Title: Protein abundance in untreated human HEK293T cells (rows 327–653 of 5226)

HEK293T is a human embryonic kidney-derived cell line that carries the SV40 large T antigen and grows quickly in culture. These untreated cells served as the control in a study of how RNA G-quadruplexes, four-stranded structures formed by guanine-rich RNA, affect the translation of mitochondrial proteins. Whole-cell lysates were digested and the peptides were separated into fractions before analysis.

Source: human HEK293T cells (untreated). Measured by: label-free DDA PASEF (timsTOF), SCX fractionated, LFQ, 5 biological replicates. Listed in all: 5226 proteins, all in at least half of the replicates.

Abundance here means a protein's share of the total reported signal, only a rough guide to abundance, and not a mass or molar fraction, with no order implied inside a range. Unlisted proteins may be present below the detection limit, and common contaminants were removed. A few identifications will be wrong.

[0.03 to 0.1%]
symbol	protein
AAR2	Protein AAR2 homolog
AARS1	Alanine--tRNA ligase, cytoplasmic
ABT1	Activator of basal transcription 1
ACADM	Medium-chain specific acyl-CoA dehydrogenase, mitochondrial
ACLY	ATP-citrate synthase
ADAR	Double-stranded RNA-specific adenosine deaminase
AGPS	Alkyldihydroxyacetonephosphate synthase, peroxisomal
AHSA1	Activator of 90 kDa heat shock protein ATPase homolog 1
AK2	Adenylate kinase 2, mitochondrial
AKAP8	A-kinase anchor protein 8
AKAP8L	A-kinase anchor protein 8-like
AKR1B1	Aldo-keto reductase family 1 member B1
ALDH18A1	Delta-1-pyrroline-5-carboxylate synthase
ALDH9A1	4-trimethylaminobutyraldehyde dehydrogenase
ALYREF	THO complex subunit 4
ANP32A	Acidic leucine-rich nuclear phosphoprotein 32 family member A
AP1B1	AP-1 complex subunit beta-1
ATAD3A	ATPase family AAA domain-containing protein 3A
ATIC	Bifunctional purine biosynthesis protein ATIC
ATP5PO	ATP synthase peripheral stalk subunit OSCP, mitochondrial
ATP6V1E1	V-type proton ATPase subunit E 1
BCLAF1	Bcl-2-associated transcription factor 1
BTF3L4	Transcription factor BTF3 homolog 4
BUB3	Mitotic checkpoint protein BUB3
CACYBP	Calcyclin-binding protein
CAP1	Adenylyl cyclase-associated protein 1
CAPZA2	F-actin-capping protein subunit alpha-2
CBX1	Chromobox protein homolog 1
CBX3	Chromobox protein homolog 3
CCT3	T-complex protein 1 subunit gamma
CCT5	T-complex protein 1 subunit epsilon
CCT6A	T-complex protein 1 subunit zeta
CCT7	T-complex protein 1 subunit eta
CDC5L	Cell division cycle 5-like protein
CIRBP	Cold-inducible RNA-binding protein
CLPTM1	Putative lipid scramblase CLPTM1
CLTC	Clathrin heavy chain 1
COIL	Coilin
COPA	Coatomer subunit alpha
COPB1	Coatomer subunit beta
COX20	Cytochrome c oxidase assembly protein COX20, mitochondrial
CPSF7	Cleavage and polyadenylation specificity factor subunit 7
CPT2	Carnitine O-palmitoyltransferase 2, mitochondrial
CRKL	Crk-like protein
CSDE1	Cold shock domain-containing protein E1
CSK	Tyrosine-protein kinase CSK
CTNNBL1	Beta-catenin-like protein 1
DAZAP1	DAZ-associated protein 1
DBN1	Drebrin
DDOST	Dolichyl-diphosphooligosaccharide--protein glycosyltransferase 48 kDa subunit
DDX18	ATP-dependent RNA helicase DDX18
DDX19A	ATP-dependent RNA helicase DDX19A
DDX21	Nucleolar RNA helicase 2
DDX3X/DDX3Y	ATP-dependent RNA helicase DDX3X
DDX46	Probable ATP-dependent RNA helicase DDX46
DDX5	Probable ATP-dependent RNA helicase DDX5
DFFA	DNA fragmentation factor subunit alpha
DLD	Dihydrolipoyl dehydrogenase, mitochondrial
DNAJC7	DnaJ homolog subfamily C member 7
DYNC1H1	Cytoplasmic dynein 1 heavy chain 1
EBNA1BP2	Probable rRNA-processing protein EBP2
EDF1	Endothelial differentiation-related factor 1
EFTUD2	116 kDa U5 small nuclear ribonucleoprotein component
EIF1AX	Eukaryotic translation initiation factor 1A, X-chromosomal
EIF2B5	Translation initiation factor eIF2B subunit epsilon
EIF3C/EIF3CL	Eukaryotic translation initiation factor 3 subunit C
EIF3E	Eukaryotic translation initiation factor 3 subunit E
EIF3I	Eukaryotic translation initiation factor 3 subunit I
EIF3M	Eukaryotic translation initiation factor 3 subunit M
EIF4B	Eukaryotic translation initiation factor 4B
EML4	Echinoderm microtubule-associated protein-like 4
ENAH	Protein enabled homolog
EPB41L2	Band 4.1-like protein 2
ETFA	Electron transfer flavoprotein subunit alpha, mitochondrial
FAM162A	Protein FAM162A
FARSA	Phenylalanine--tRNA ligase alpha subunit
FH	Fumarate hydratase, mitochondrial
FIP1L1	Pre-mRNA 3'-end-processing factor FIP1
FKBP1A	Peptidyl-prolyl cis-trans isomerase FKBP1A
FKBP3	Peptidyl-prolyl cis-trans isomerase FKBP3
FTSJ3	pre-rRNA 2'-O-ribose RNA methyltransferase FTSJ3
G3BP1	Ras GTPase-activating protein-binding protein 1
GCN1	Stalled ribosome sensor GCN1
GDI1	Rab GDP dissociation inhibitor alpha
GDI2	Rab GDP dissociation inhibitor beta
GLRX3	Glutaredoxin-3
GLUD1/GLUD2	Glutamate dehydrogenase 1, mitochondrial
GMPR2	GMP reductase 2
GNL3	Guanine nucleotide-binding protein-like 3
GOT2	Aspartate aminotransferase, mitochondrial
GPN1	GPN-loop GTPase 1
GRHPR	Glyoxylate reductase/hydroxypyruvate reductase
HADHA	Trifunctional enzyme subunit alpha, mitochondrial
HAT1	Histone acetyltransferase type B catalytic subunit
HDGF	Hepatoma-derived growth factor
HEBP2	Heme-binding protein 2
HIF1AN	Hypoxia-inducible factor 1-alpha inhibitor
HMGA2	High mobility group protein HMGI-C
HMGB3	High mobility group protein B3
HMGN1	Non-histone chromosomal protein HMG-14
HMGN5	High mobility group nucleosome-binding domain-containing protein 5
HMOX2	Heme oxygenase 2
HNRNPA0	Heterogeneous nuclear ribonucleoprotein A0
HNRNPH3	Heterogeneous nuclear ribonucleoprotein H3
HPRT1	Hypoxanthine-guanine phosphoribosyltransferase
HYOU1	Hypoxia up-regulated protein 1
IDH2	Isocitrate dehydrogenase [NADP], mitochondrial
IGF2BP3	Insulin-like growth factor 2 mRNA-binding protein 3
IMPDH2	Inosine-5'-monophosphate dehydrogenase 2
IPO7	Importin-7
KIF5B	Kinesin-1 heavy chain
KPNB1	Importin subunit beta-1
KTN1	Kinectin
LARS1	Leucine--tRNA ligase, cytoplasmic
LMAN2	Vesicular integral-membrane protein VIP36
LRBA	Lipopolysaccharide-responsive and beige-like anchor protein
LSM12	Protein LSM12
LSM2	U6 snRNA-associated Sm-like protein LSm2
LTA4H	Leukotriene A-4 hydrolase
MAGED2	Melanoma-associated antigen D2
MAGOH	Protein mago nashi homolog
MAP4	Microtubule-associated protein 4
MARS1	Methionine--tRNA ligase, cytoplasmic
MATR3	Matrin-3
MCM2	DNA replication licensing factor MCM2
MCM6	DNA replication licensing factor MCM6
MDH1	Malate dehydrogenase, cytoplasmic
METAP2	Methionine aminopeptidase 2
MRE11	Double-strand break repair protein MRE11
MRPL43	Large ribosomal subunit protein mL43
MRPS6	Small ribosomal subunit protein bS6m
MRTO4	mRNA turnover protein 4 homolog
MTHFD1L	Monofunctional C1-tetrahydrofolate synthase, mitochondrial
MYH10	Myosin-10
NAA10	N-alpha-acetyltransferase 10
NAP1L1	Nucleosome assembly protein 1-like 1
NAP1L4	Nucleosome assembly protein 1-like 4
NASP	Nuclear autoantigenic sperm protein
NAT10	RNA cytidine acetyltransferase
NCOA5	Nuclear receptor coactivator 5
NDUFAF2	NADH dehydrogenase [ubiquinone] 1 alpha subcomplex assembly factor 2
NMD3	60S ribosomal export protein NMD3
NOP2	28S rRNA (cytosine(4447)-C(5))-methyltransferase
NOP56	Nucleolar protein 56
NOP58	Nucleolar protein 58
NPC2	NPC intracellular cholesterol transporter 2
NUDC	Nuclear migration protein nudC
OAT	Ornithine aminotransferase, mitochondrial
PABPC1/PABPC3	Polyadenylate-binding protein 1
PAFAH1B3	Platelet-activating factor acetylhydrolase IB subunit alpha1
PAK1IP1	p21-activated protein kinase-interacting protein 1
PCBP2	Poly(rC)-binding protein 2
PES1	Pescadillo homolog
PFAS	Phosphoribosylformylglycinamidine synthase
PGM2	Phosphopentomutase
PHB1	Prohibitin 1
PLS3	Plastin-3
PNKD	Probable thioesterase PNKD
POLR1C	DNA-directed RNA polymerases I and III subunit RPAC1
PPIB	Peptidyl-prolyl cis-trans isomerase B
PPM1G	Protein phosphatase 1G
PPP2R1A	Serine/threonine-protein phosphatase 2A 65 kDa regulatory subunit A alpha isoform
PRMT5	Protein arginine N-methyltransferase 5
PRPF8	Pre-mRNA-processing-splicing factor 8
PRPS1	Ribose-phosphate pyrophosphokinase 1
PRRC2A	Protein PRRC2A
PSMD4	26S proteasome non-ATPase regulatory subunit 4
PYM1	Partner of Y14 and mago
QARS1	Glutamine--tRNA ligase
QTRT1	Queuine tRNA-ribosyltransferase catalytic subunit 1
RAB1B/RAB1C	Ras-related protein Rab-1B
RAD23B	UV excision repair protein RAD23 homolog B
RANBP2	E3 SUMO-protein ligase RanBP2
RANGAP1	Ran GTPase-activating protein 1
RARS1	Arginine--tRNA ligase, cytoplasmic
RBM17	Splicing factor 45
RBM22	Pre-mRNA-splicing factor RBM22
RBM39	RNA-binding protein 39
RBM42	RNA-binding protein 42
RBM8A	RNA-binding protein 8A
RBMX	RNA-binding motif protein, X chromosome
RNH1	Ribonuclease inhibitor
RNPEP	Aminopeptidase B
ROCK1	Rho-associated protein kinase 1
RPL10	Large ribosomal subunit protein uL16
RPL14	Large ribosomal subunit protein eL14
RPL19	Large ribosomal subunit protein eL19
RPL27	Large ribosomal subunit protein eL27
RPL28	Large ribosomal subunit protein eL28
RPL36A	Large ribosomal subunit protein eL42
RPL5	Large ribosomal subunit protein uL18
RPL6	Large ribosomal subunit protein eL6
RPS11	Small ribosomal subunit protein uS17
RPS13	Small ribosomal subunit protein uS15
RPS19	Small ribosomal subunit protein eS19
RPS23	Small ribosomal subunit protein uS12
RPS27	Small ribosomal subunit protein eS27
RPS28	Small ribosomal subunit protein eS28
RPS8	Small ribosomal subunit protein eS8
RPS9	Small ribosomal subunit protein uS4
RRBP1	Ribosome-binding protein 1
RRM1	Ribonucleoside-diphosphate reductase large subunit
RRS1	Ribosome biogenesis regulatory protein homolog
RSBN1L	Lysine-specific demethylase RSBN1L
RSL24D1	Probable ribosome biogenesis protein RLP24
SACM1L	Phosphatidylinositol-3-phosphatase SAC1
SARNP	SAP domain-containing ribonucleoprotein
SART3	Spliceosome associated factor 3, U4/U6 recycling protein
SCD	Stearoyl-CoA desaturase
SCFD1	Sec1 family domain-containing protein 1
SEPHS1	Selenide, water dikinase 1
SEPTIN7	Septin-7
SF3A2	Splicing factor 3A subunit 2
SF3A3	Splicing factor 3A subunit 3
SFPQ	Splicing factor, proline- and glutamine-rich
SLC1A5	Neutral amino acid transporter B(0)
SLC25A11	Mitochondrial 2-oxoglutarate/malate carrier protein
SLC3A2	Amino acid transporter heavy chain SLC3A2
SLC7A5	Large neutral amino acids transporter small subunit 1
SLU7	Pre-mRNA-splicing factor SLU7
SMC1A	Structural maintenance of chromosomes protein 1A
SMC3	Structural maintenance of chromosomes protein 3
SNRNP200	U5 small nuclear ribonucleoprotein 200 kDa helicase
SNRPD3	Small nuclear ribonucleoprotein Sm D3
SNU13	NHP2-like protein 1
SPTBN1	Spectrin beta chain, non-erythrocytic 1
SRSF1	Serine/arginine-rich splicing factor 1
SRSF4	Serine/arginine-rich splicing factor 4
ST13/ST13P5	Hsc70-interacting protein
STMN1	Stathmin
STOML2	Stomatin-like protein 2, mitochondrial
STRAP	Serine-threonine kinase receptor-associated protein
SUMO2	Small ubiquitin-related modifier 2
SUPT16H	FACT complex subunit SPT16
TBCB	Tubulin-folding cofactor B
TBCE	Tubulin-specific chaperone E
TCOF1	Treacle protein
TCP1	T-complex protein 1 subunit alpha
TFRC	Transferrin receptor protein 1
THOC2	THO complex subunit 2
THOP1	Thimet oligopeptidase
TIAL1	Nucleolysin TIAR
TOMM22	Mitochondrial import receptor subunit TOM22 homolog
TOP1	DNA topoisomerase 1
TOP2A	DNA topoisomerase 2-alpha
TPM4	Tropomyosin alpha-4 chain
TRA2B	Transformer-2 protein homolog beta
TRAP1	Heat shock protein 75 kDa, mitochondrial
TSFM	Elongation factor Ts, mitochondrial
TXLNA	Alpha-taxilin
U2SURP	U2 snRNP-associated SURP motif-containing protein
UBAP2L	Ubiquitin-associated protein 2-like
UBE2M	NEDD8-conjugating enzyme Ubc12
UNC45A	Protein unc-45 homolog A
VAMP2	Vesicle-associated membrane protein 2
VAMP3	Vesicle-associated membrane protein 3
VAT1	Synaptic vesicle membrane protein VAT-1 homolog
VPS26A	Vacuolar protein sorting-associated protein 26A
VTA1	Vacuolar protein sorting-associated protein VTA1 homolog
XPO5	Exportin-5
YARS1	Tyrosine--tRNA ligase, cytoplasmic
YTHDF2	YTH domain-containing family protein 2
ZC3HAV1	Zinc finger CCCH-type antiviral protein 1
ZC3HAV1L	Zinc finger CCCH-type antiviral protein 1-like

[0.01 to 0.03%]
gene	name
ACTR1A	Alpha-centractin
AP1M1	AP-1 complex subunit mu-1
ASNS	Asparagine synthetase [glutamine-hydrolyzing]
ASPH	Aspartyl/asparaginyl beta-hydroxylase
ATP2A2	Sarcoplasmic/endoplasmic reticulum calcium ATPase 2
CAND1	Cullin-associated NEDD8-dissociated protein 1
CCZ1/CCZ1B	Vacuolar fusion protein CCZ1 homolog
CDC42	Cell division control protein 42 homolog
CKAP2	Cytoskeleton-associated protein 2
CLPP	ATP-dependent Clp protease proteolytic subunit, mitochondrial
COPB2	Coatomer subunit beta'
DLST	Dihydrolipoyllysine-residue succinyltransferase component of 2-oxoglutarate dehydrogenase complex, mitochondrial
DPF2	Zinc finger protein ubi-d4
DR1	Protein Dr1
EIF4E	Eukaryotic translation initiation factor 4E
EIF4G2	Eukaryotic translation initiation factor 4 gamma 2
EMC4	ER membrane protein complex subunit 4
EMD	Emerin
FBL	rRNA 2'-O-methyltransferase fibrillarin
FKBP5	Peptidyl-prolyl cis-trans isomerase FKBP5
GART	Trifunctional purine biosynthetic protein adenosine-3
GNAS	Guanine nucleotide-binding protein G(s) subunit alpha isoforms short
GTF3C1	General transcription factor 3C polypeptide 1
HACD3	Very-long-chain (3R)-3-hydroxyacyl-CoA dehydratase 3
HCFC1	Host cell factor 1
HDLBP	Vigilin
HMGA1	High mobility group protein HMG-I/HMG-Y
HMGN2	Non-histone chromosomal protein HMG-17
HSD17B4	Peroxisomal multifunctional enzyme type 2
IPO5	Importin-5
MAPK3	Mitogen-activated protein kinase 3
MCM4	DNA replication licensing factor MCM4
MRPL22	Large ribosomal subunit protein uL22m
NAA15	N-alpha-acetyltransferase 15, NatA auxiliary subunit
NHERF1	Na(+)/H(+) exchange regulatory cofactor NHE-RF1
NME2	Nucleoside diphosphate kinase B
NUP85	Nuclear pore complex protein Nup85
PDIA6	Protein disulfide-isomerase A6
PEX14	Peroxisomal membrane protein PEX14
PGD	6-phosphogluconate dehydrogenase, decarboxylating
PRPF19	Pre-mRNA-processing factor 19
PTGES3	Prostaglandin E synthase 3
RAB7A	Ras-related protein Rab-7a
RPL15	Large ribosomal subunit protein eL15
RPL24	Large ribosomal subunit protein eL24
RPL35	Large ribosomal subunit protein uL29
RPRD1A	Regulation of nuclear pre-mRNA domain-containing protein 1A
RPS15	Small ribosomal subunit protein uS19
RRP1B	Ribosomal RNA processing protein 1 homolog B
SEPTIN9	Septin-9
SKIC8	Superkiller complex protein 8
SNRPA1	U2 small nuclear ribonucleoprotein A'
SRP72	Signal recognition particle subunit SRP72
TNPO1	Transportin-1
TRRAP	Transformation/transcription domain-associated protein
TRUB1	Pseudouridylate synthase TRUB1
TUBB8/TUBB8B	Tubulin beta-8 chain
UBE2I	SUMO-conjugating enzyme UBC9
USP7	Ubiquitin carboxyl-terminal hydrolase 7
WDR43	WD repeat-containing protein 43
XPO1	Exportin-1
ZC3HC1	Zinc finger C3HC-type protein 1
ZFAND6	AN1-type zinc finger protein 6